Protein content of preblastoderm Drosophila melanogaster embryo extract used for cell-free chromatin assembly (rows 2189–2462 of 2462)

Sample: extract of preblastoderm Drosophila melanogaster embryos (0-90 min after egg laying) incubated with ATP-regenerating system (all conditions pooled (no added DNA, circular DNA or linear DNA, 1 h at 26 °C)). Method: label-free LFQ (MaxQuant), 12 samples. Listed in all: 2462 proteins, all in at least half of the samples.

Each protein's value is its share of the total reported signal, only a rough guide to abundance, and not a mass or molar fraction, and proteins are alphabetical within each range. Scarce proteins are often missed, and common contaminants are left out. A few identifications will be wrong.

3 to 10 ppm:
• aay – Phosphoserine phosphatase [Q9VSY6]
• Acer – Angiotensin-converting enzyme-related protein [Q9VLJ6]
• Acph-1-PA [FBpp0084974]
• Acyp2 – Acylphosphatase-2 [Q9VF36]
• adp-PB [FBpp0309249]
• Ak1 – Adenylate kinase 1 [Q8IQG9]
• Ankle2 – Ankyrin repeat and LEM domain-containing protein 2 homolog [Q8MQX9]
• apt-PE [FBpp0071977]
• ari-2 – Potential E3 ubiquitin-protein ligase ariadne-2 [O76924]
• Arl6IP1 – ADP-ribosylation factor-like protein 6-interacting protein 1 [Q9VES1]
• Atat – Alpha-tubulin N-acetyltransferase 1 [Q9VSY4]
• Atg17-PC [FBpp0306962]
• Atg5 – Autophagy protein 5 [Q9W3R7]
• aux-PD [FBpp0307687]
• ball – Nucleosomal histone kinase 1 [Q7KRY6]
• BCAS2-PA [FBpp0084638]
• Brd8-PA [FBpp0084763]
• Bulli – Regulator of MON1-CCZ1 complex [Q9VRX1]
• c12.1 – Protein CWC15 homolog [Q9V3B6]
• CASK – Peripheral plasma membrane protein CASK [Q24210]
• CG10465-PA [FBpp0085430]
• CG11178-PC [FBpp0311349]
• CG11263 – Protein Exd1 homolog [Q9VU31]
• CG11807-PC [FBpp0301825]
• CG12010-PB [FBpp0072937]
• CG12391-PA [FBpp0087300]
• CG12547-PB [FBpp0302877]
• CG13773-PA [FBpp0079000]
• CG14615-PB [FBpp0308583]
• CG14629-PA [FBpp0070172]
• CG14715-PA [FBpp0081899]
• CG15369-PB [FBpp0311992]
• CG1637-PC [FBpp0073263]
• CG1677-PD [FBpp0308853]
• CG17168-PA [FBpp0112453]
• CG17454-PA [FBpp0289146]
• CG17486 – Asparagine synthetase domain-containing protein CG17486 [Q5LJP9]
• CG2006-PB [FBpp0292508]
• CG2247-PD [FBpp0297272]
• CG2694-PB [FBpp0070460]
• CG31635-PB [FBpp0112322]
• CG31751-PD [FBpp0401581]
• CG3295-PA [FBpp0071476]
• CG3309-PB [FBpp0311143]
• CG33172 – tRNA (34-2'-O)-methyltransferase regulator WDR6 [Q86B53]
• CG34001-PC [FBpp0306191]
• CG34008-PA [FBpp0099419]
• CG3663-PA [FBpp0072230]
• CG3793-PA [FBpp0080320]
• CG4041-PB [FBpp0290220]
• CG42553-PA [FBpp0290467]
• CG42724-PK [FBpp0306612]
• CG4291-PB [FBpp0306844]
• CG4598-PB [FBpp0304781]
• CG4975-PE [FBpp0309239]
• CG5003-PA [FBpp0084641]
• CG5181 – SOSS complex subunit B homolog [Q9VM17]
• CG5613-PB [FBpp0074206]
• CG6357-PA [FBpp0086764]
• CG6607-PA [FBpp0084028]
• CG6729 – Nonsense-mediated mRNA decay factor SMG8 [Q9VKQ6]
• CG7457 – Tonsoku-like protein [Q9VSA4]
• CG7461-PC [FBpp0311550]
• CG7627-PB [FBpp0297935]
• CG8032-PB [FBpp0306432]
• CG8379-PA [FBpp0081404]
• CG9018-PB [FBpp0072787]
• CG9119-PA [FBpp0072531]
• CG9154 – Protein-lysine N-methyltransferase CG9154 [Q9VMH7]
• CG9300-PA [FBpp0074707]
• CG9328-PB [FBpp0080944]
• CG9467-PA [FBpp0081634]
• CG9890 – Zinc finger protein 277 [Q9W1V7]
• CG9915-PC [FBpp0307918]
• CG9951 – Coiled-coil domain-containing protein 22 homolog [Q9VVB4]
• Cht2 – Probable chitinase 2 [Q9W092]
• ck – Myosin-VIIa [Q9V3Z6]
• CkIalpha – Casein kinase I isoform alpha [P54367]
• cno-PH [FBpp0306933]
• Cs1 – Probable citrate synthase, mitochondrial [Q9W401]
• Ctu2 – Cytoplasmic tRNA 2-thiolation protein 2 [Q9VIV3]
• CycG – Cyclin G [Q95TJ9]
• d4-PC [FBpp0085419]
• DCP1-PB [FBpp0290862]
• Den1-PA [FBpp0087013]
• dgrn-PD [FBpp0310533]
• didum-PA [FBpp0088686]
• Dis3l2-PA [FBpp0072389]
• Dlip1-PA [FBpp0071237]
• east-PD [FBpp0292166]
• esc – Polycomb protein esc [Q24338]
• FBpp0111587 – Uncharacterized protein, isoform G
• FBpp0307685
• galectin-PE [FBpp0291374]
• galla-1 – MIP18 family protein galla-1 [Q9V968]
• Gbeta13F – Guanine nucleotide-binding protein subunit beta-1 [P26308]
• GCC185-PB [FBpp0112136]
• Gcna – Germ cell nuclear acidic protein [Q7KW09]
• gig-PB [FBpp0304936]
• gish-PA [FBpp0082717]
• Golgin104-PA [FBpp0075186]
• Grip128-PB [FBpp0073891]
• GstE3-PA [FBpp0085852]
• GstT1-PA [FBpp0087548]
• HDAC3-PA [FBpp0078414]
• hrg-PC [FBpp0110309]
• Hsf – Heat shock factor protein [P22813]
• Iml1 – GATOR complex protein Iml1 [Q9W0E3]
• IntS14 – Integrator complex subunit 14 [Q9VPY0]
• IntS4 – Integrator complex subunit 4 [Q9W3E1]
• JMJD7 – Bifunctional peptidase and (3S)-lysyl hydroxylase JMJD7 [Q9VU77]
• jnj-PA [FBpp0083958]
• jub – LIM domain-containing protein jub [Q9VY77]
• Kdm4A – Probable lysine-specific demethylase 4A [Q9V333]
• kermit-PE [FBpp0308405]
• l(1)G0007-PA [FBpp0073717]
• l(2)37Cd-PA [FBpp0080700]
• l(2)k09848-PB [FBpp0291670]
• LamC – Lamin-C [Q03427]
• lgs – Protein BCL9 homolog [Q961D9]
• Liprin-alpha-PB [FBpp0078931]
• Liprin-beta-PC [FBpp0303374]
• lmgA-PD [FBpp0307833]
• loqs – Protein Loquacious [Q9VJY9]
• Manf – Mesencephalic astrocyte-derived neurotrophic factor homolog [Q9XZ63]
• Max – Protein max [P91664]
• MED10 – Mediator of RNA polymerase II transcription subunit 10 [Q9GYU7]
• MED15 – Mediator of RNA polymerase II transcription subunit 15 [Q9Y149]
• MED31 – Mediator of RNA polymerase II transcription subunit 31 [Q8IH24]
• mGluR – Metabotropic glutamate receptor [P91685]
• mi-PA [FBpp0071967]
• MICAL-like-PA [FBpp0075632]
• mle – Dosage compensation regulator mle [P24785]
• mlt-PC [FBpp0304278]
• mof – Histone acetyltransferase MOF [O02193]
• mrj-PA [FBpp0086340]
• mRpL12-PA [FBpp0076238]
• mtm-PB [FBpp0311457]
• mtrm – Protein matrimony [Q23973]
• Naam-PB [FBpp0307398]
• nbs-PD [FBpp0297181]
• Ndc80-PA [FBpp0073681]
• Nelf-A – Negative elongation factor A [Q86NP2]
• NELF-B – Negative elongation factor B [Q9Y113]
• NimB2-PA [FBpp0080191]
• nmdyn-D7-PA [FBpp0081561]
• nuf-PC [FBpp0075475]
• Nxt1 – NTF2-related export protein [Q9V3H8]
• omd – Integrator complex subunit 5 [Q9VFS6]
• Pcf11-PH [FBpp0311632]
• pelo – Protein pelota [P48612]
• Pex5-PB [FBpp0070352]
• Pex6-PC [FBpp0308554]
• Pfrx-PM [FBpp0308526]
• Polr1D – DNA-directed RNA polymerases I and III subunit RPAC2 [Q9VIZ0]
• Polr3F – DNA-directed RNA polymerase III subunit RPC6 [Q9VD25]
• Pp1alpha-96A – Serine/threonine-protein phosphatase alpha-1 isoform [P48461]
• PRL-1 – PRL-1 phosphatase [O61722]
• prtp – Thioredoxin domain-containing protein 5 homolog [Q9VYV3]
• Rab21-PD [FBpp0307861]
• Rad1 – DNA repair protein Rad1 [Q9VQD4]
• raptor-PC [FBpp0311819]
• Rbp1 – RNA-binding protein 1 [Q02427]
• Ref1-PA [FBpp0081156]
• Rel – Nuclear factor NF-kappa-B p110 subunit [Q94527]
• Rhau-PB [FBpp0307146]
• RhoGAP5A-PB [FBpp0070750]
• RluA-2-PC [FBpp0293073]
• Rnb-PA [FBpp0084903]
• RpIIIC160-PC [FBpp0290035]
• Rtf1 – RNA polymerase-associated protein Rtf1 [Q9W261]
• Rtnl1-PF [FBpp0078674]
• Sas-6 – Spindle assembly abnormal protein 6 homolog [Q9VAC8]
• Sbf-PB [FBpp0082004]
• sced-PB [FBpp0307644]
• Sesn – Sestrin homolog [Q9W1K5]
• Sf3b5 – Splicing factor 3B subunit 5 [Q9VHI4]
• sigmar – Protein salivary glands marred [Q7KVH9]
• sl-PA [FBpp0074009]
• Slbp – Histone RNA hairpin-binding protein [Q9VAN6]
• sls – Titin [Q9I7U4]
• spd-2-PA [FBpp0075122]
• spt4 – Transcription elongation factor SPT4 [Q9TVQ5]
• sra – Protein sarah [Q9XZL8]
• Ssl1-PB [FBpp0304361]
• Ssu72-PB [FBpp0305110]
• Taf9 – Transcription initiation factor TFIID subunit 9 [Q27272]
• Tango1 – Transport and Golgi organization protein 1 [Q9VMA7]
• Tango4-PA [FBpp0073459]
• TFAM-PA [FBpp0083355]
• Tfb1 – General transcription factor IIH subunit 1 [Q960E8]
• TfIIA-L – Transcription initiation factor IIA subunit 1 [P52654]
• TfIIFalpha – General transcription factor IIF subunit 1 [Q05913]
• TH1 – Negative elongation factor D [Q24134]
• Tm2 – Tropomyosin-2 [P09491]
• TotC – Protein Turandot C [Q8IN43]
• Tsc1-PA [FBpp0083931]
• tum-PA [FBpp0086767]
• U3-55K-PA [FBpp0090943]
• Ufd4 – E3 ubiquitin-protein ligase Ufd4 [Q9VL06]
• Uggt – UDP-glucose:glycoprotein glucosyltransferase [Q09332]
• Uros1-PB [FBpp0305783]
• Utx-PD [FBpp0292906]
• Uxt-PB [FBpp0302578]
• veli-PA [FBpp0084162]
• VhaAC45 – V-type proton ATPase subunit S1 [Q7JR49]
• Vps25 – Vacuolar protein-sorting-associated protein 25 [Q7JXV9]
• Vps33B-PA [FBpp0084210]
• WASp-PD [FBpp0307744]
• Xpac – DNA repair protein complementing XP-A cells homolog [P28518]

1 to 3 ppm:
• AgmNAT-PA [FBpp0070797]
• akirin – Akirin [Q9VS59]
• APC7-PB [FBpp0070908]
• Apoltp-PC [FBpp0292877]
• Arp8 – Actin-related protein 8 [Q9VX09]
• Bet5-PA [FBpp0084936]
• Ccdc58-PA [FBpp0074649]
• CG12948-PB [FBpp0311385]
• CG18178-PB [FBpp0303932]
• CG2493-PB [FBpp0305186]
• CG3651-PB [FBpp0304045]
• CG4953 – Probable trafficking protein particle complex subunit 13 homolog [Q95TN1]
• CG5498-PB [FBpp0077896]
• CG5844-PA [FBpp0082063]
• CG6428-PA [FBpp0070595]
• CG7600-PA [FBpp0075896]
• CG7810-PA [FBpp0079232]
• CG8066-PB [FBpp0306974]
• CG9114-PA [FBpp0073837]
• CG9213 – CWF19-like protein 2 homolog [Q9VXT5]
• CG9986-PA [FBpp0084673]
• Cpsf160 – Cleavage and polyadenylation specificity factor subunit 1 [Q9V726]
• defl – Integrator complex subunit 7 [Q9VT41]
• dlg1 – Disks large 1 tumor suppressor protein [P31007]
• DMAP1 – DNA methyltransferase 1-associated protein 1 [Q7K3D8]
• Dtwd2 – tRNA-uridine aminocarboxypropyltransferase 2 [Q9VI85]
• Fbl6-PA [FBpp0087276]
• FBpp0271831
• Fcp3C – Follicle cell protein 3C-1 [P11450]
• GCS2beta-PB [FBpp0296964]
• gus – Protein gustavus [A1Z6E0]
• gwl-PA [FBpp0083089]
• hang – Zinc finger protein hangover [Q9VXG1]
• Haspin – Serine/threonine-protein kinase haspin homolog [P83103]
• Ing5 – Inhibitor of growth protein 5 [Q9VJY8]
• IntS6 – Integrator complex subunit 6 [Q9W485]
• Ipk1 – Inositol-pentakisphosphate 2-kinase [Q9W2Q7]
• Jafrac2-PC [FBpp0304422]
• MED24 – Mediator of RNA polymerase II transcription subunit 24 [Q9VSF2]
• Mettl14 – N(6)-adenosine-methyltransferase non-catalytic subunit METTL14 [Q9VLP7]
• mri-PA [FBpp0072383]
• Mrtf-PG [FBpp0305635]
• Neos-PB [FBpp0305559]
• Nf1-PD [FBpp0100151]
• Ntmt – Alpha N-terminal protein methyltransferase 1 [Q6NN40]
• Ppcdc-PB [FBpp0309730]
• Prp38 – Pre-mRNA-splicing factor 38 [Q7JVL3]
• Pus1-PA [FBpp0083351]
• Rab9-PA [FBpp0080747]
• RASSF8-PA [FBpp0084272]
• Rexo5-PA [FBpp0076686]
• scaf6-PA [FBpp0075048]
• Setd3 – Actin-histidine N-methyltransferase [Q9W3U1]
• Sin-PC [FBpp0293360]
• SNF4Agamma-PQ [FBpp0290802]
• Strump – WASH complex subunit homolog 5 [Q9VUY8]
• Taf4 – Transcription initiation factor TFIID subunit 4 [P47825]
• TBC1D5-PA [FBpp0082246]
• Vav – Protein vav [Q9NHV9]
• Vps15-PB [FBpp0290464]
• Vps53-PA [FBpp0077151]
• Vsp37A-PE [FBpp0307122]
• XRCC1-PA [FBpp0070730]
• Yeti-PB [FBpp0311087]